== Proteins in serum from healthy human adults (discovery cohort) ==

Serum from healthy adults served as controls in a search for blood markers of early pancreatic ductal adenocarcinoma. One microlitre of undepleted serum was denatured, digested with trypsin and analysed by data-independent acquisition mass spectrometry.

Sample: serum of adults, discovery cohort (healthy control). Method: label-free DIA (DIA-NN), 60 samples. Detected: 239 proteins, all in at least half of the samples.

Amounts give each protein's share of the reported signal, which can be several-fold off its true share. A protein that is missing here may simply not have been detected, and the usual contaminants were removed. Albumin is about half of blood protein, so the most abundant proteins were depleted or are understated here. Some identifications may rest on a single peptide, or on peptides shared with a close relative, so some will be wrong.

ALB (Albumin) [P02768]: 14%; IGKC (Immunoglobulin kappa constant) [P01834]: 8.1%; P0DOX7 (Immunoglobulin kappa light chain): 7.2%; APOA1 (Apolipoprotein A-I) [P02647]: 6.9%; IGHG1 (Immunoglobulin heavy constant gamma 1) [P01857]: 6.9%; IGHG2 (Immunoglobulin heavy constant gamma 2) [P01859]: 3.9%; C3 (Complement C3) [P01024]: 2.9%; HP (Haptoglobin) [P00738]: 2.8%; IGHA1 (Immunoglobulin heavy constant alpha 1) [P01876]: 2.5%; SERPINA1 (Alpha-1-antitrypsin) [P01009]: 2.3%; IGLC2/IGLC3 (Immunoglobulin lambda constant 2) [P0DOY2]: 2.3%; HPX (Hemopexin) [P02790]: 2.2%; A2M (Alpha-2-macroglobulin) [P01023]: 2%; TF (Serotransferrin) [P02787]: 1.8%; TTR (Transthyretin) [P02766]: 1.6%; IGHM (Immunoglobulin heavy constant mu) [P01871]: 1.6%; APOA2 (Apolipoprotein A-II) [P02652]: 1.5%; SERPINA3 (Alpha-1-antichymotrypsin) [P01011]: 1.2%; IGHG4 (Immunoglobulin heavy constant gamma 4) [P01861]: 1.1%; IGKV3-20 (Immunoglobulin kappa variable 3-20) [P01619]: 1.1%; IGLL5 (Immunoglobulin lambda-like polypeptide 5) [B9A064]: 1.1%; VTN (Vitronectin) [P04004]: 0.84%; ORM1 (Alpha-1-acid glycoprotein 1) [P02763]: 0.84%; GC (Vitamin D-binding protein) [P02774]: 0.75%.
IGHV3-15 (Immunoglobulin heavy variable 3-15) [A0A0B4J1V0]: 0.74%; ORM2 (Alpha-1-acid glycoprotein 2) [P19652]: 0.74%; IGKV3D-15 (Immunoglobulin kappa variable 3D-15) [A0A087WSY6]: 0.63%; AHSG (Alpha-2-HS-glycoprotein) [P02765]: 0.59%; CP (Ceruloplasmin) [P00450]: 0.58%; APOB (Apolipoprotein B-100) [P04114]: 0.57%; APOC3 (Apolipoprotein C-III) [P02656]: 0.56%; IGKV3D-7 (Immunoglobulin kappa variable 3D-7) [A0A0C4DH55]: 0.56%; HBB (Hemoglobin subunit beta) [P68871]: 0.49%; SERPING1 (Plasma protease C1 inhibitor) [P05155]: 0.46%; C4B (Complement C4-B) [P0C0L5]: 0.46%; KNG1 (Kininogen-1) [P01042]: 0.43%; A1BG (Alpha-1B-glycoprotein) [P04217]: 0.4%; CLU (Clusterin) [P10909]: 0.37%; ITIH4 (Inter-alpha-trypsin inhibitor heavy chain H4) [Q14624]: 0.36%; IGKV4-1 (Immunoglobulin kappa variable 4-1) [P06312]: 0.36%; ITIH2 (Inter-alpha-trypsin inhibitor heavy chain H2) [P19823]: 0.35%; C4BPA (C4b-binding protein alpha chain) [P04003]: 0.35%; APOH (Beta-2-glycoprotein 1) [P02749]: 0.3%; IGHV3-30/IGHV3-30-5 (Immunoglobulin heavy variable 3-30) [P01768]: 0.29%; IGKV2-28/IGKV2D-28 (Immunoglobulin kappa variable 2-28) [A0A075B6P5]: 0.29%; IGHV3-7 (Immunoglobulin heavy variable 3-7) [P01780]: 0.28%; SERPINC1 (Antithrombin-III) [P01008]: 0.27%; IGKV3D-11/IGKV3-11 (Immunoglobulin kappa variable 3D-11) [A0A0A0MRZ8]: 0.27%.
APOA4 (Apolipoprotein A-IV) [P06727]: 0.26%; C4A (Complement C4-A) [P0C0L4]: 0.26%; HRG (Histidine-rich glycoprotein) [P04196]: 0.25%; C1QC (Complement C1q subcomponent subunit C) [P02747]: 0.25%; CFH (Complement factor H) [P08603]: 0.24%; ITIH1 (Inter-alpha-trypsin inhibitor heavy chain H1) [P19827]: 0.24%; PON1 (Serum paraoxonase/arylesterase 1) [P27169]: 0.23%; HBA1 (Hemoglobin subunit alpha) [P69905]: 0.23%; APOC1 (Apolipoprotein C-I) [P02654]: 0.23%; PLG (Plasminogen) [P00747]: 0.22%; CFB (Complement factor B) [P00751]: 0.22%; APOE (Apolipoprotein E) [P02649]: 0.21%; AGT (Angiotensinogen) [P01019]: 0.21%; AMBP (Protein AMBP) [P02760]: 0.2%; IGHA2 (Immunoglobulin heavy constant alpha 2) [P01877]: 0.19%; JCHAIN (Immunoglobulin J chain) [P01591]: 0.18%; IGKV2-24 (Immunoglobulin kappa variable 2-24) [A0A0C4DH68]: 0.18%; APOM (Apolipoprotein M) [O95445]: 0.18%; F2 (Prothrombin) [P00734]: 0.17%; APOC2 (Apolipoprotein C-II) [P02655]: 0.16%; IGLV1-47 (Immunoglobulin lambda variable 1-47) [P01700]: 0.16%; SERPIND1 (Heparin cofactor 2) [P05546]: 0.16%; FN1 (Fibronectin) [P02751]: 0.16%; GSN (Gelsolin) [P06396]: 0.14%.
CD5L (CD5 antigen-like) [O43866]: 0.14%; APCS (Serum amyloid P-component) [P02743]: 0.14%; IGHV3-49 (Immunoglobulin heavy variable 3-49) [A0A0A0MS15]: 0.14%; LRG1 (Leucine-rich alpha-2-glycoprotein) [P02750]: 0.14%; SAA4 (Serum amyloid A-4 protein) [P35542]: 0.14%; IGKV1-5 (Immunoglobulin kappa variable 1-5) [P01602]: 0.14%; IGKV1-27 (Immunoglobulin kappa variable 1-27) [A0A075B6S5]: 0.13%; C1QB (Complement C1q subcomponent subunit B) [P02746]: 0.12%; IGHG3 (Immunoglobulin heavy constant gamma 3) [P01860]: 0.12%; IGHV4-38-2 (Immunoglobulin heavy variable 4-38-2) [P0DP08]: 0.12%; SERPINA6 (Corticosteroid-binding globulin) [P08185]: 0.12%; APOD (Apolipoprotein D) [P05090]: 0.12%; C5 (Complement C5) [P01031]: 0.11%; IGHV2-70D (Immunoglobulin heavy variable 2-70D) [A0A0C4DH43]: 0.11%; C9 (Complement component C9) [P02748]: 0.1%; IGKV1-39/IGKV1D-39 (Immunoglobulin kappa variable 1-39) [P01597]: 0.099%; F12 (Coagulation factor XII) [P00748]: 0.098%; AZGP1 (Zinc-alpha-2-glycoprotein) [P25311]: 0.098%; IGKV1-9 (Immunoglobulin kappa variable 1-9) [A0A0C4DH69]: 0.098%; C1S (Complement C1s subcomponent) [P09871]: 0.098%; IGHV3-74 (Immunoglobulin heavy variable 3-74) [A0A0B4J1X5]: 0.091%; AFM (Afamin) [P43652]: 0.083%; IGLV8-61 (Immunoglobulin lambda variable 8-61) [A0A075B6I0]: 0.077%; LUM (Lumican) [P51884]: 0.076%.
P0DOX2 (Immunoglobulin alpha-2 heavy chain): 0.075%; PPBP (Platelet basic protein) [P02775]: 0.075%; IGLV3-21 (Immunoglobulin lambda variable 3-21) [P80748]: 0.072%; SERPINF2 (Alpha-2-antiplasmin) [P08697]: 0.067%; C8B (Complement component C8 beta chain) [P07358]: 0.066%; C1R (Complement C1r subcomponent) [P00736]: 0.065%; PGLYRP2 (N-acetylmuramoyl-L-alanine amidase) [Q96PD5]: 0.064%; C1QA (Complement C1q subcomponent subunit A) [P02745]: 0.063%; IGLV2-8 (Immunoglobulin lambda variable 2-8) [P01709]: 0.061%; PROS1 (Vitamin K-dependent protein S) [P07225]: 0.06%; IGLV3-10 (Immunoglobulin lambda variable 3-10) [A0A075B6K4]: 0.059%; IGFALS (Insulin-like growth factor-binding protein complex acid labile subunit) [P35858]: 0.053%; SERPINA4 (Kallistatin) [P29622]: 0.05%; HPR (Haptoglobin-related protein) [P00739]: 0.049%; IGHV5-10-1 (Immunoglobulin heavy variable 5-10-1) [A0A0J9YXX1]: 0.049%; IGHV5-51 (Immunoglobulin heavy variable 5-51) [A0A0C4DH38]: 0.049%; IGLV7-43 (Immunoglobulin lambda variable 7-43) [P04211]: 0.048%; RBP4 (Retinol-binding protein 4) [P02753]: 0.046%; SERPINF1 (Pigment epithelium-derived factor) [P36955]: 0.044%; CPN2 (Carboxypeptidase N subunit 2) [P22792]: 0.043%; IGHV3-64D (Immunoglobulin heavy variable 3-64D) [A0A0J9YX35]: 0.043%; CFI (Complement factor I) [P05156]: 0.042%; C8G (Complement component C8 gamma chain) [P07360]: 0.042%; IGLV3-25 (Immunoglobulin lambda variable 3-25) [P01717]: 0.041%.
IGLV3-9 (Immunoglobulin lambda variable 3-9) [A0A075B6K5]: 0.04%; GPX3 (Glutathione peroxidase 3) [P22352]: 0.039%; IGLV1-51 (Immunoglobulin lambda variable 1-51) [P01701]: 0.037%; ITIH3 (Inter-alpha-trypsin inhibitor heavy chain H3) [Q06033]: 0.036%; F10 (Coagulation factor X) [P00742]: 0.036%; C8A (Complement component C8 alpha chain) [P07357]: 0.035%; C7 (Complement component C7) [P10643]: 0.035%; APOL1 (Apolipoprotein L1) [O14791]: 0.034%; ATRN (Attractin) [O75882]: 0.034%; PZP (Pregnancy zone protein) [P20742]: 0.033%; ST3GAL6 (Type 2 lactosamine alpha-2,3-sialyltransferase) [Q9Y274]: 0.032%; C6 (Complement component C6) [P13671]: 0.03%; PF4/PF4V1 (Platelet factor 4) [P02776]: 0.029%; IGHV1-69 (Immunoglobulin heavy variable 1-69) [P01742]: 0.029%; SERPINA7 (Thyroxine-binding globulin) [P05543]: 0.027%; FGA (Fibrinogen alpha chain) [P02671]: 0.026%; CFHR2/CFHR1 (Complement factor H-related protein 2) [P36980]: 0.026%; CPB2 (Carboxypeptidase B2) [Q96IY4]: 0.026%; C2 (Complement C2) [P06681]: 0.026%; IGHD (Immunoglobulin heavy constant delta) [P01880]: 0.025%; P0DOX3 (Immunoglobulin delta heavy chain): 0.024%; SAA1 (Serum amyloid A-1 protein) [P0DJI8]: 0.024%; PON3 (Serum paraoxonase/lactonase 3) [Q15166]: 0.023%; IGKV1-17 (Immunoglobulin kappa variable 1-17) [P01599]: 0.023%.
FBLN1 (Fibulin-1) [P23142]: 0.022%; APOF (Apolipoprotein F) [Q13790]: 0.022%; FCN3 (Ficolin-3) [O75636]: 0.022%; KLKB1 (Plasma kallikrein) [P03952]: 0.022%; IGKV1-16 (Immunoglobulin kappa variable 1-16) [P04430]: 0.022%; IGKJ1 (Immunoglobulin kappa joining 1) [A0A0A0MT89]: 0.021%; CLEC3B (Tetranectin) [P05452]: 0.021%; CHMP4A (Charged multivesicular body protein 4a) [Q9BY43]: 0.021%; IGLC7 (Immunoglobulin lambda constant 7) [A0M8Q6]: 0.019%; SHBG (Sex hormone-binding globulin) [P04278]: 0.019%; IGHV4-4 (Immunoglobulin heavy variable 4-4) [A0A075B6R2]: 0.019%; SELENOP (Selenoprotein P) [P49908]: 0.018%; IGHV1-46 (Immunoglobulin heavy variable 1-46) [P01743]: 0.018%; IGLV9-49 (Immunoglobulin lambda variable 9-49) [A0A0B4J1Y8]: 0.017%; F9 (Coagulation factor IX) [P00740]: 0.016%; IGLV6-57 (Immunoglobulin lambda variable 6-57) [P01721]: 0.016%; IGHV1-2 (Immunoglobulin heavy variable 1-2) [P23083]: 0.016%; IGLV3-19 (Immunoglobulin lambda variable 3-19) [P01714]: 0.016%; LGALS3BP (Galectin-3-binding protein) [Q08380]: 0.015%; LBP (Lipopolysaccharide-binding protein) [P18428]: 0.015%; PRG4 (Proteoglycan 4) [Q92954]: 0.015%; FETUB (Fetuin-B) [Q9UGM5]: 0.015%; IGHV1-18 (Immunoglobulin heavy variable 1-18) [A0A0C4DH31]: 0.015%; PLTP (Phospholipid transfer protein) [P55058]: 0.014%.
IGFBP3 (Insulin-like growth factor-binding protein 3) [P17936]: 0.014%; QSOX1 (Sulfhydryl oxidase 1) [O00391]: 0.014%; BTD (Biotinidase) [P43251]: 0.014%; GPLD1 (Phosphatidylinositol-glycan-specific phospholipase D) [P80108]: 0.013%; IGLV2-18 (Immunoglobulin lambda variable 2-18) [A0A075B6J9]: 0.013%; CD14 (Monocyte differentiation antigen CD14) [P08571]: 0.013%; THBS1 (Thrombospondin-1) [P07996]: 0.013%; LPA (Apolipoprotein(a)) [P08519]: 0.013%; CPN1 (Carboxypeptidase N catalytic chain) [P15169]: 0.013%; IGHV2-26 (Immunoglobulin heavy variable 2-26) [A0A0B4J1V2]: 0.012%; C4BPB (C4b-binding protein beta chain) [P20851]: 0.011%; CFD (Complement factor D) [P00746]: 0.011%; SERPINA10 (Protein Z-dependent protease inhibitor) [Q9UK55]: 0.011%; BCHE (Cholinesterase) [P06276]: 0.01%; ECM1 (Extracellular matrix protein 1) [Q16610]: 0.01%; APOC4 (Apolipoprotein C-IV) [P55056]: 0.01%; IGHV1-3 (Immunoglobulin heavy variable 1-3) [A0A0C4DH29]: 0.01%; LCAT (Phosphatidylcholine-sterol acyltransferase) [P04180]: 0.01%; HBD (Hemoglobin subunit delta) [P02042]: 0.0098%; IGHV3-72 (Immunoglobulin heavy variable 3-72) [A0A0B4J1Y9]: 0.0093%; IGHV6-1 (Immunoglobulin heavy variable 6-1) [A0A0B4J1U7]: 0.0089%; F13B (Coagulation factor XIII B chain) [P05160]: 0.0087%; CNDP1 (Beta-Ala-His dipeptidase) [Q96KN2]: 0.0086%; IGHV2-5 (Immunoglobulin heavy variable 2-5) [P01817]: 0.0086%.
CETP (Cholesteryl ester transfer protein) [P11597]: 0.0085%; IGHV4-28 (Immunoglobulin heavy variable 4-28) [A0A0C4DH34]: 0.0085%; SERPINA5 (Plasma serine protease inhibitor) [P05154]: 0.0084%; VWF (von Willebrand factor) [P04275]: 0.0081%; PROC (Vitamin K-dependent protein C) [P04070]: 0.0081%; CFHR4 (Complement factor H-related protein 4) [Q92496]: 0.0073%; LYZ (Lysozyme C) [P61626]: 0.0068%; IGLV5-45 (Immunoglobulin lambda variable 5-45) [A0A087WSX0]: 0.0068%; IGLV1-40 (Immunoglobulin lambda variable 1-40) [P01703]: 0.0067%; IGKV2-29 (Immunoglobulin kappa variable 2-29) [A2NJV5]: 0.0064%; TGFBI (Transforming growth factor-beta-induced protein ig-h3) [Q15582]: 0.0064%; FCN2 (Ficolin-2) [Q15485]: 0.0063%; HABP2 (Factor VII-activating protease) [Q14520]: 0.0062%; ALDOB (Fructose-bisphosphate aldolase B) [P05062]: 0.006%; C1RL (Complement C1r subcomponent-like protein) [Q9NZP8]: 0.006%; FCGBP (IgGFc-binding protein) [Q9Y6R7]: 0.0058%; IGLV2-14 (Immunoglobulin lambda variable 2-14) [P01704]: 0.0058%; MST1 (Hepatocyte growth factor-like protein) [P26927]: 0.0057%; PROZ (Vitamin K-dependent protein Z) [P22891]: 0.0056%; IGKV1D-8 (Immunoglobulin kappa variable 1D-8) [A0A087WSZ0]: 0.0056%; IGKV2D-30 (Immunoglobulin kappa variable 2D-30) [A0A075B6S6]: 0.005%; HGFAC (Hepatocyte growth factor activator serine protease) [Q04756]: 0.005%; PCYOX1 (Prenylcysteine oxidase 1) [Q9UHG3]: 0.005%; F5 (Coagulation factor V) [P12259]: 0.0049%.
B2M (Beta-2-microglobulin) [P61769]: 0.0049%; IGKV1D-16 (Immunoglobulin kappa variable 1D-16) [P01601]: 0.0048%; ACTB/ACTG1 (Actin, cytoplasmic 1) [P60709]: 0.0046%; F11 (Coagulation factor XI) [P03951]: 0.0045%; SELL (L-selectin) [P14151]: 0.0045%; MASP2 (Mannan-binding lectin serine protease 2) [O00187]: 0.0043%; CRP (C-reactive protein) [P02741]: 0.0042%; IGHV1-24 (Immunoglobulin heavy variable 1-24) [A0A0C4DH33]: 0.0038%; ADIPOQ (Adiponectin) [Q15848]: 0.0037%; F13A1 (Coagulation factor XIII A chain) [P00488]: 0.0035%; IGLV2-23 (Immunoglobulin lambda variable 2-23) [P01705]: 0.0035%; MASP1 (Mannan-binding lectin serine protease 1) [P48740]: 0.0034%; CDH5 (Cadherin-5) [P33151]: 0.0034%; CA1 (Carbonic anhydrase 1) [P00915]: 0.0034%; CRTAC1 (Cartilage acidic protein 1) [Q9NQ79]: 0.0026%; PI16 (Peptidase inhibitor 16) [Q6UXB8]: 0.0022%; MBL2 (Mannose-binding protein C) [P11226]: 0.0019%; PRDX2 (Peroxiredoxin-2) [P32119]: 0.0015%; IGLV2-11 (Immunoglobulin lambda variable 2-11) [P01706]: 0.0014%; FGB (Fibrinogen beta chain) [P02675]: 0.0012%; SPP2 (Secreted phosphoprotein 24) [Q13103]: 0.001%; EFEMP1 (EGF-containing fibulin-like extracellular matrix protein 1) [Q12805]: 0.00053%; LCP1 (Plastin-2) [P13796]: 0.00039%.

Albumin, immunoglobulins, apolipoprotein A-I, complement C3 and carrier proteins such as haptoglobin, hemopexin and transferrin dominate, as expected for serum without depletion. Fibrinogen does not rank near the top because it is consumed during clotting. Without depletion only the more abundant plasma proteins are covered, so tissue-leakage proteins are largely missed.